# Gba, Glucosylceramidase, Rattus norvegicus [B2RYC9]

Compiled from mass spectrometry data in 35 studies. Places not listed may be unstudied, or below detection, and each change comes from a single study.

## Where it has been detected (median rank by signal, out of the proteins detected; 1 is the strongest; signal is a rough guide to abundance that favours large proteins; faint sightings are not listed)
• cultured neuronal cells	no. 640 of 6300 (1 study)
• oligodendrocyte precursor cells	no. 490 of 3400 (1 study)
• saliva	no. 180 of 360 (1 study)
• Sertoli cells	no. 670 of 4400 (1 study)
• R28 cells	no. 710 of 4200 (1 study)
• INS-1 cells	no. 920 of 5000 (1 study)
• cerebrospinal fluid	no. 300 of 480 (1 study)
• RCS cells	no. 840 of 3400 (1 study)
• cortical neurons	no. 850 of 3300 (2 studies, 820 to 870)
• cardiac fibroblasts	no. 820 of 2800 (1 study)
• cardiomyocytes	no. 1300 of 4200 (2 studies, 1100 to 1500)
• neurointermediate lobe of pituitary	no. 1700 of 7400 (2 studies, 1600 to 1800)
• astrocytes	no. 1500 of 3700 (1 study)
• thymus	no. 1700 of 3800 (1 study)
• medial amygdala	no. 1900 of 4500 (1 study)
• frontal cortex	no. 2200 of 5800 (2 studies, 1900 to 2500)
• PC12 cells	no. 1800 of 3600 (1 study)
• hippocampus	no. 2100 of 4800 (3 studies, 1200 to 2700)
• left atrium	no. 2400 of 5600 (1 study)
• liver	no. 2200 of 3700 (3 studies, 800 to 2500)
• right atrium	no. 2700 of 5700 (1 study)
• heart	no. 3000 of 6700 (1 study)
• heart left ventricle	no. 2200 of 3300 (1 study)
• neocortex	no. 2300 of 3300 (1 study)
• left ventricle	no. 2900 of 5400 (1 study)
• medial prefrontal cortex	no. 2700 of 4500 (1 study)
• right ventricle	no. 3000 of 5300 (1 study)
• nucleus accumbens	no. 2900 of 4600 (1 study)
• heart primordium	no. 3700 of 7200 (1 study)
• primitive heart tube	no. 4000 of 7100 (1 study)

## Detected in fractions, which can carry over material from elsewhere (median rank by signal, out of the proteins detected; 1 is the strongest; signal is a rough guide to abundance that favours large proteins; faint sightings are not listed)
• cultured neuronal cells, culture medium	no. 270 of 2900 (1 study)
• striatum, membranes	no. 530 of 2400 (1 study)
• frontal cortex, synaptosomes	no. 1900 of 6700 (1 study)

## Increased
• membrane-enriched fraction of rat L6 myoblast cell line differentiated into myotubes; 3 days of differentiation vs undifferentiated myoblasts: 1.7x (n=3)
• membrane-enriched fraction of rat L6 myoblast cell line differentiated into myotubes; 7-day myotubes vs undifferentiated myoblasts: 1.4x (n=3)
• primary cells from DMBA-induced mammary tumours of female Wistar rats, expanded in culture; 3D spheroid culture vs 2D monolayer culture: 1.9x (n=5)
• rat RCS chondrosarcoma cells; Torin1 vs untreated, wild type: 1.7x (n=4)
• rat RCS chondrosarcoma cells; Torin1 vs untreated, Fam134a knockout: 1.6x (n=4)

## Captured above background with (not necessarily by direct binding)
• streptavidin pull-downs of pacSph-labelled sphingolipid-protein complexes from Sgpl1-knockout rat Ins1E cells; UV crosslinking vs no UV, after pacSph labelling: 5.3x (n=4, technical repeats)

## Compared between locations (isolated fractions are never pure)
• Rattus norvegicus; cardiac fibroblasts vs cardiomyocytes: 2.7x higher (n=3)